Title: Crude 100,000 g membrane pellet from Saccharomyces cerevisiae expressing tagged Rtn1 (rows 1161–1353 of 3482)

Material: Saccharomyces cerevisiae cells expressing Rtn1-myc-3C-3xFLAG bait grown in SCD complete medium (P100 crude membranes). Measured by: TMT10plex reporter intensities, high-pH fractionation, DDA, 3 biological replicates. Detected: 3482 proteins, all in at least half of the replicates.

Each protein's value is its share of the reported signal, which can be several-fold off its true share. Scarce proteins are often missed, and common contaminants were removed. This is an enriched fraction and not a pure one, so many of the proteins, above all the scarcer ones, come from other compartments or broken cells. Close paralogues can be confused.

{"rank": 1161, "gene": "CLA4", "amount (%)": 0.022, "known_location": ""}
{"rank": 1162, "gene": "UBX4", "amount (%)": 0.022, "known_location": "nucleus and cytoplasm"}
{"rank": 1163, "gene": "HLJ1", "amount (%)": 0.022, "known_location": ""}
{"rank": 1164, "gene": "SDS23", "amount (%)": 0.022, "known_location": "cytoplasm and nucleus"}
{"rank": 1165, "gene": "WHI4", "amount (%)": 0.022, "known_location": "cytoplasm"}
{"rank": 1166, "gene": "PDR1", "amount (%)": 0.022, "known_location": "nucleus"}
{"rank": 1167, "gene": "SUB1", "amount (%)": 0.022, "known_location": "nucleus"}
{"rank": 1168, "gene": "ALB1", "amount (%)": 0.022, "known_location": "cytoplasm and nucleus"}
{"rank": 1169, "gene": "TGL4", "amount (%)": 0.022, "known_location": "lipid droplet"}
{"rank": 1170, "gene": "MEX67", "amount (%)": 0.022, "known_location": "nucleus and cytoplasm"}
{"rank": 1171, "gene": "DDI1", "amount (%)": 0.022, "known_location": "cytoplasm and cell membrane"}
{"rank": 1172, "gene": "THO1", "amount (%)": 0.022, "known_location": ""}
{"rank": 1173, "gene": "MLC1", "amount (%)": 0.022, "known_location": "bud neck and bud tip"}
{"rank": 1174, "gene": "STR3", "amount (%)": 0.022, "known_location": "cytoplasm and nucleus"}
{"rank": 1175, "gene": "VAN1", "amount (%)": 0.022, "known_location": "endoplasmic reticulum and Golgi"}
{"rank": 1176, "gene": "CPT1", "amount (%)": 0.022, "known_location": "microsome membrane and endoplasmic reticulum"}
{"rank": 1177, "gene": "PRE8", "amount (%)": 0.022, "known_location": "cytoplasm and nucleus"}
{"rank": 1178, "gene": "GRH1", "amount (%)": 0.022, "known_location": "cytoplasm and Golgi"}
{"rank": 1179, "gene": "GLN1", "amount (%)": 0.022, "known_location": "cytoplasm"}
{"rank": 1180, "gene": "HDA2", "amount (%)": 0.021, "known_location": "nucleus"}
{"rank": 1181, "gene": "SEC9", "amount (%)": 0.021, "known_location": ""}
{"rank": 1182, "gene": "HGH1", "amount (%)": 0.021, "known_location": ""}
{"rank": 1183, "gene": "VPS35", "amount (%)": 0.021, "known_location": "membrane"}
{"rank": 1184, "gene": "BMT5", "amount (%)": 0.021, "known_location": "nucleus and nucleolus"}
{"rank": 1185, "gene": "RPC10", "amount (%)": 0.021, "known_location": "nucleus and nucleolus"}
{"rank": 1186, "gene": "GIP3", "amount (%)": 0.021, "known_location": "cytoplasm and endoplasmic reticulum"}
{"rank": 1187, "gene": "PDR15", "amount (%)": 0.021, "known_location": "membrane"}
{"rank": 1188, "gene": "YKR018C", "amount (%)": 0.021, "known_location": "cytoplasm and nucleus"}
{"rank": 1189, "gene": "YEL043W", "amount (%)": 0.021, "known_location": ""}
{"rank": 1190, "gene": "VPS64", "amount (%)": 0.021, "known_location": "endoplasmic reticulum"}
{"rank": 1191, "gene": "ARC15", "amount (%)": 0.021, "known_location": "cytoplasm and cytoskeleton"}
{"rank": 1192, "gene": "UTP23", "amount (%)": 0.021, "known_location": "mitochondrion and nucleus"}
{"rank": 1193, "gene": "YIP3", "amount (%)": 0.021, "known_location": "Golgi and peroxisome"}
{"rank": 1194, "gene": "SCT1", "amount (%)": 0.021, "known_location": "endoplasmic reticulum"}
{"rank": 1195, "gene": "SRM1", "amount (%)": 0.021, "known_location": "nucleus"}
{"rank": 1196, "gene": "SLX9", "amount (%)": 0.021, "known_location": "nucleus and nucleolus"}
{"rank": 1197, "gene": "RAD27", "amount (%)": 0.021, "known_location": "nucleus and nucleolus"}
{"rank": 1198, "gene": "GEF1", "amount (%)": 0.021, "known_location": "Golgi and endosome membrane"}
{"rank": 1199, "gene": "MSH6", "amount (%)": 0.021, "known_location": "nucleus"}
{"rank": 1200, "gene": "EDC3", "amount (%)": 0.021, "known_location": "cytoplasm and p-body"}
{"rank": 1201, "gene": "KTR3", "amount (%)": 0.021, "known_location": "membrane"}
{"rank": 1202, "gene": "SET5", "amount (%)": 0.021, "known_location": "nucleus and chromosome"}
{"rank": 1203, "gene": "INH1", "amount (%)": 0.021, "known_location": "mitochondrion"}
{"rank": 1204, "gene": "LGE1", "amount (%)": 0.021, "known_location": "nucleus"}
{"rank": 1205, "gene": "NSG1", "amount (%)": 0.021, "known_location": "endoplasmic reticulum"}
{"rank": 1206, "gene": "SMF3", "amount (%)": 0.021, "known_location": "vacuole and endoplasmic reticulum"}
{"rank": 1207, "gene": "RFC4", "amount (%)": 0.021, "known_location": "nucleus"}
{"rank": 1208, "gene": "TDA11", "amount (%)": 0.021, "known_location": "cytoplasm"}
{"rank": 1209, "gene": "ARC35", "amount (%)": 0.021, "known_location": "cytoplasm and cytoskeleton"}
{"rank": 1210, "gene": "ACK1", "amount (%)": 0.021, "known_location": ""}
{"rank": 1211, "gene": "NAT3", "amount (%)": 0.021, "known_location": "cytoplasm"}
{"rank": 1212, "gene": "MCM6", "amount (%)": 0.021, "known_location": "nucleus"}
{"rank": 1213, "gene": "ETT1", "amount (%)": 0.021, "known_location": "nucleus"}
{"rank": 1214, "gene": "CDC73", "amount (%)": 0.021, "known_location": "nucleus and nucleoplasm"}
{"rank": 1215, "gene": "UTR2", "amount (%)": 0.021, "known_location": "secreted and cell wall"}
{"rank": 1216, "gene": "ARG7", "amount (%)": 0.021, "known_location": "mitochondrion"}
{"rank": 1217, "gene": "IML2", "amount (%)": 0.021, "known_location": "cytoplasm and nucleus"}
{"rank": 1218, "gene": "APM1", "amount (%)": 0.021, "known_location": "cytoplasmic vesicle and clathrin-coated vesicle membrane"}
{"rank": 1219, "gene": "MYO4", "amount (%)": 0.021, "known_location": "bud"}
{"rank": 1220, "gene": "FTR1", "amount (%)": 0.021, "known_location": "membrane"}
{"rank": 1221, "gene": "HTB2", "amount (%)": 0.021, "known_location": "nucleus and chromosome"}
{"rank": 1222, "gene": "RCL1", "amount (%)": 0.021, "known_location": "nucleus and nucleolus"}
{"rank": 1223, "gene": "PMT3", "amount (%)": 0.021, "known_location": "endoplasmic reticulum"}
{"rank": 1224, "gene": "RIO2", "amount (%)": 0.021, "known_location": "cytoplasm and nucleus"}
{"rank": 1225, "gene": "RNT1", "amount (%)": 0.02, "known_location": ""}
{"rank": 1226, "gene": "HSP26", "amount (%)": 0.02, "known_location": ""}
{"rank": 1227, "gene": "VPS15", "amount (%)": 0.02, "known_location": "Golgi and endosome membrane"}
{"rank": 1228, "gene": "DOT6", "amount (%)": 0.02, "known_location": "nucleus"}
{"rank": 1229, "gene": "PET123", "amount (%)": 0.02, "known_location": "mitochondrion"}
{"rank": 1230, "gene": "POL3", "amount (%)": 0.02, "known_location": "nucleus"}
{"rank": 1231, "gene": "MRP51", "amount (%)": 0.02, "known_location": "mitochondrion"}
{"rank": 1232, "gene": "ASM4", "amount (%)": 0.02, "known_location": "nucleus and nuclear pore complex"}
{"rank": 1233, "gene": "VTC5", "amount (%)": 0.02, "known_location": "vacuole"}
{"rank": 1234, "gene": "FOL1", "amount (%)": 0.02, "known_location": "mitochondrion"}
{"rank": 1235, "gene": "GPD1", "amount (%)": 0.02, "known_location": "cytoplasm and peroxisome"}
{"rank": 1236, "gene": "ATM1", "amount (%)": 0.02, "known_location": "mitochondrion"}
{"rank": 1237, "gene": "ROM2", "amount (%)": 0.02, "known_location": ""}
{"rank": 1238, "gene": "YPL245W", "amount (%)": 0.02, "known_location": "cytoplasm and nucleus"}
{"rank": 1239, "gene": "SRP68", "amount (%)": 0.02, "known_location": "cytoplasm and nucleus"}
{"rank": 1240, "gene": "INO80", "amount (%)": 0.02, "known_location": "nucleus"}
{"rank": 1241, "gene": "TRP3", "amount (%)": 0.02, "known_location": ""}
{"rank": 1242, "gene": "GEA2", "amount (%)": 0.02, "known_location": "cytoplasm and cytosol"}
{"rank": 1243, "gene": "DBP6", "amount (%)": 0.02, "known_location": "nucleus and nucleolus"}
{"rank": 1244, "gene": "MIC26", "amount (%)": 0.02, "known_location": "mitochondrion"}
{"rank": 1245, "gene": "RSC3", "amount (%)": 0.02, "known_location": "nucleus"}
{"rank": 1246, "gene": "RSM28", "amount (%)": 0.02, "known_location": "mitochondrion"}
{"rank": 1247, "gene": "TAF6", "amount (%)": 0.02, "known_location": "nucleus and cytoplasm"}
{"rank": 1248, "gene": "VRP1", "amount (%)": 0.02, "known_location": "cytoplasm and cytoskeleton"}
{"rank": 1249, "gene": "GCV2", "amount (%)": 0.02, "known_location": "mitochondrion"}
{"rank": 1250, "gene": "SSA1", "amount (%)": 0.02, "known_location": "cytoplasm and secreted"}
{"rank": 1251, "gene": "CIR1", "amount (%)": 0.02, "known_location": "mitochondrion"}
{"rank": 1252, "gene": "COG3", "amount (%)": 0.02, "known_location": "Golgi"}
{"rank": 1253, "gene": "MSC7", "amount (%)": 0.02, "known_location": "endoplasmic reticulum"}
{"rank": 1254, "gene": "HSC82", "amount (%)": 0.02, "known_location": "cytoplasm and mitochondrion"}
{"rank": 1255, "gene": "SMC5", "amount (%)": 0.02, "known_location": "nucleus and chromosome"}
{"rank": 1256, "gene": "PTC5", "amount (%)": 0.02, "known_location": "mitochondrion"}
{"rank": 1257, "gene": "SLY1", "amount (%)": 0.02, "known_location": "cytoplasm and membrane"}
{"rank": 1258, "gene": "GOS1", "amount (%)": 0.02, "known_location": "Golgi"}
{"rank": 1259, "gene": "LAA1", "amount (%)": 0.02, "known_location": "Golgi and cytoplasmic vesicle"}
{"rank": 1260, "gene": "AAT2", "amount (%)": 0.02, "known_location": "cytoplasm and peroxisome"}
{"rank": 1261, "gene": "ADE12", "amount (%)": 0.02, "known_location": "cytoplasm"}
{"rank": 1262, "gene": "IPI1", "amount (%)": 0.02, "known_location": "nucleus"}
{"rank": 1263, "gene": "RPL9B", "amount (%)": 0.02, "known_location": "cytoplasm"}
{"rank": 1264, "gene": "BLM10", "amount (%)": 0.02, "known_location": "nucleus and cytoplasm"}
{"rank": 1265, "gene": "RRF1", "amount (%)": 0.02, "known_location": "mitochondrion"}
{"rank": 1266, "gene": "ALG12", "amount (%)": 0.02, "known_location": "endoplasmic reticulum"}
{"rank": 1267, "gene": "NHA1", "amount (%)": 0.02, "known_location": "cell membrane"}
{"rank": 1268, "gene": "BNI5", "amount (%)": 0.02, "known_location": "cytoplasm and bud neck"}
{"rank": 1269, "gene": "GIP4", "amount (%)": 0.02, "known_location": "cytoplasm"}
{"rank": 1270, "gene": "ERP1", "amount (%)": 0.02, "known_location": "endoplasmic reticulum"}
{"rank": 1271, "gene": "LYP1", "amount (%)": 0.02, "known_location": "membrane"}
{"rank": 1272, "gene": "NPL4", "amount (%)": 0.02, "known_location": "cytoplasm and perinuclear region"}
{"rank": 1273, "gene": "NAT2", "amount (%)": 0.019, "known_location": "cytoplasm"}
{"rank": 1274, "gene": "NSG2", "amount (%)": 0.019, "known_location": "endoplasmic reticulum"}
{"rank": 1275, "gene": "STO1", "amount (%)": 0.019, "known_location": "nucleus and cytoplasm"}
{"rank": 1276, "gene": "COQ8", "amount (%)": 0.019, "known_location": "mitochondrion"}
{"rank": 1277, "gene": "EFM1", "amount (%)": 0.019, "known_location": "cytoplasm"}
{"rank": 1278, "gene": "RAP1", "amount (%)": 0.019, "known_location": "nucleus and chromosome"}
{"rank": 1279, "gene": "STU1", "amount (%)": 0.019, "known_location": "nucleus and cytoplasm"}
{"rank": 1280, "gene": "LYS4", "amount (%)": 0.019, "known_location": "mitochondrion"}
{"rank": 1281, "gene": "MCX1", "amount (%)": 0.019, "known_location": "mitochondrion"}
{"rank": 1282, "gene": "RFA1", "amount (%)": 0.019, "known_location": "nucleus"}
{"rank": 1283, "gene": "LNP1", "amount (%)": 0.019, "known_location": "endoplasmic reticulum"}
{"rank": 1284, "gene": "CFT1", "amount (%)": 0.019, "known_location": "nucleus"}
{"rank": 1285, "gene": "SPT15", "amount (%)": 0.019, "known_location": "nucleus"}
{"rank": 1286, "gene": "FYV7", "amount (%)": 0.019, "known_location": "nucleus and nucleolus"}
{"rank": 1287, "gene": "CSL4", "amount (%)": 0.019, "known_location": "cytoplasm and nucleus"}
{"rank": 1288, "gene": "ABP140", "amount (%)": 0.019, "known_location": "cytoplasm and cytoskeleton"}
{"rank": 1289, "gene": "SRP14", "amount (%)": 0.019, "known_location": "cytoplasm and nucleus"}
{"rank": 1290, "gene": "LDH1", "amount (%)": 0.019, "known_location": "lipid droplet"}
{"rank": 1291, "gene": "ALY2", "amount (%)": 0.019, "known_location": "cytoplasm"}
{"rank": 1292, "gene": "PEX11", "amount (%)": 0.019, "known_location": "peroxisome"}
{"rank": 1293, "gene": "SIS2", "amount (%)": 0.019, "known_location": "nucleus and cytoplasm"}
{"rank": 1294, "gene": "ARP4", "amount (%)": 0.019, "known_location": "nucleus"}
{"rank": 1295, "gene": "TIM9", "amount (%)": 0.019, "known_location": "mitochondrion"}
{"rank": 1296, "gene": "GPB1", "amount (%)": 0.019, "known_location": "cytoplasm"}
{"rank": 1297, "gene": "CDC50", "amount (%)": 0.019, "known_location": "Golgi and late endosome membrane"}
{"rank": 1298, "gene": "ECM14", "amount (%)": 0.019, "known_location": "vacuole and secreted"}
{"rank": 1299, "gene": "MDL1", "amount (%)": 0.019, "known_location": "mitochondrion"}
{"rank": 1300, "gene": "FMP25", "amount (%)": 0.019, "known_location": "mitochondrion"}
{"rank": 1301, "gene": "LCL2", "amount (%)": 0.019, "known_location": ""}
{"rank": 1302, "gene": "LTE1", "amount (%)": 0.019, "known_location": "cytoplasm and bud"}
{"rank": 1303, "gene": "SFT2", "amount (%)": 0.019, "known_location": "Golgi"}
{"rank": 1304, "gene": "ELP2", "amount (%)": 0.019, "known_location": "cytoplasm and nucleus"}
{"rank": 1305, "gene": "GBP2", "amount (%)": 0.019, "known_location": "cytoplasm and nucleus"}
{"rank": 1306, "gene": "SCS7", "amount (%)": 0.019, "known_location": "endoplasmic reticulum"}
{"rank": 1307, "gene": "RRT14", "amount (%)": 0.019, "known_location": "nucleus and nucleolus"}
{"rank": 1308, "gene": "YLR257W", "amount (%)": 0.019, "known_location": "cytoplasm"}
{"rank": 1309, "gene": "BUD2", "amount (%)": 0.019, "known_location": ""}
{"rank": 1310, "gene": "PUP2", "amount (%)": 0.019, "known_location": "cytoplasm and nucleus"}
{"rank": 1311, "gene": "VMA10", "amount (%)": 0.019, "known_location": "vacuole"}
{"rank": 1312, "gene": "PRE7", "amount (%)": 0.019, "known_location": "cytoplasm and nucleus"}
{"rank": 1313, "gene": "DID4", "amount (%)": 0.019, "known_location": "cytoplasm and endosome membrane"}
{"rank": 1314, "gene": "TAT1", "amount (%)": 0.019, "known_location": "membrane"}
{"rank": 1315, "gene": "MRPS35", "amount (%)": 0.019, "known_location": "mitochondrion"}
{"rank": 1316, "gene": "TIM54", "amount (%)": 0.019, "known_location": "mitochondrion"}
{"rank": 1317, "gene": "ELO2", "amount (%)": 0.019, "known_location": "endoplasmic reticulum"}
{"rank": 1318, "gene": "YCR087C-A", "amount (%)": 0.019, "known_location": "nucleus and nucleolus"}
{"rank": 1319, "gene": "LDB19", "amount (%)": 0.019, "known_location": "cytoplasm and Golgi"}
{"rank": 1320, "gene": "STE24", "amount (%)": 0.019, "known_location": "endoplasmic reticulum"}
{"rank": 1321, "gene": "UBC1", "amount (%)": 0.019, "known_location": ""}
{"rank": 1322, "gene": "UBC7", "amount (%)": 0.019, "known_location": "endoplasmic reticulum"}
{"rank": 1323, "gene": "TIF6", "amount (%)": 0.019, "known_location": "cytoplasm and nucleus"}
{"rank": 1324, "gene": "REF2", "amount (%)": 0.019, "known_location": "nucleus"}
{"rank": 1325, "gene": "PKH1", "amount (%)": 0.019, "known_location": ""}
{"rank": 1326, "gene": "RIA1", "amount (%)": 0.019, "known_location": "cytoplasm"}
{"rank": 1327, "gene": "GCD14", "amount (%)": 0.019, "known_location": "nucleus"}
{"rank": 1328, "gene": "ATG42", "amount (%)": 0.019, "known_location": "vacuole"}
{"rank": 1329, "gene": "RHO1", "amount (%)": 0.019, "known_location": "cell membrane and endosome membrane"}
{"rank": 1330, "gene": "PSD1", "amount (%)": 0.019, "known_location": "mitochondrion and lipid droplet"}
{"rank": 1331, "gene": "CFT2", "amount (%)": 0.019, "known_location": "nucleus"}
{"rank": 1332, "gene": "NBR9", "amount (%)": 0.019, "known_location": "cytoplasm"}
{"rank": 1333, "gene": "TMA20", "amount (%)": 0.018, "known_location": "cytoplasm"}
{"rank": 1334, "gene": "TAF2", "amount (%)": 0.018, "known_location": "nucleus"}
{"rank": 1335, "gene": "FAB1", "amount (%)": 0.018, "known_location": "vacuole and endosome membrane"}
{"rank": 1336, "gene": "RAV1", "amount (%)": 0.018, "known_location": "endomembrane system"}
{"rank": 1337, "gene": "IRC22", "amount (%)": 0.018, "known_location": "endoplasmic reticulum"}
{"rank": 1338, "gene": "GLC7", "amount (%)": 0.018, "known_location": "cytoplasm and nucleus"}
{"rank": 1339, "gene": "MRPL16", "amount (%)": 0.018, "known_location": "mitochondrion"}
{"rank": 1340, "gene": "PSK1", "amount (%)": 0.018, "known_location": "cytoplasm"}
{"rank": 1341, "gene": "MIC60", "amount (%)": 0.018, "known_location": "mitochondrion"}
{"rank": 1342, "gene": "ELP4", "amount (%)": 0.018, "known_location": "cytoplasm and nucleus"}
{"rank": 1343, "gene": "GUP1", "amount (%)": 0.018, "known_location": "cell membrane and endoplasmic reticulum"}
{"rank": 1344, "gene": "ALG2", "amount (%)": 0.018, "known_location": "endoplasmic reticulum"}
{"rank": 1345, "gene": "SNF1", "amount (%)": 0.018, "known_location": "cytoplasm and nucleus"}
{"rank": 1346, "gene": "DIG1", "amount (%)": 0.018, "known_location": "nucleus"}
{"rank": 1347, "gene": "GRX8", "amount (%)": 0.018, "known_location": "cytoplasm"}
{"rank": 1348, "gene": "ALG1", "amount (%)": 0.018, "known_location": "endoplasmic reticulum"}
{"rank": 1349, "gene": "UTP25", "amount (%)": 0.018, "known_location": "nucleus and nucleolus"}
{"rank": 1350, "gene": "MNN4", "amount (%)": 0.018, "known_location": "Golgi"}
{"rank": 1351, "gene": "PAM18", "amount (%)": 0.018, "known_location": "mitochondrion"}
{"rank": 1352, "gene": "HIP1", "amount (%)": 0.018, "known_location": "membrane"}
{"rank": 1353, "gene": "CMC2", "amount (%)": 0.018, "known_location": "mitochondrion"}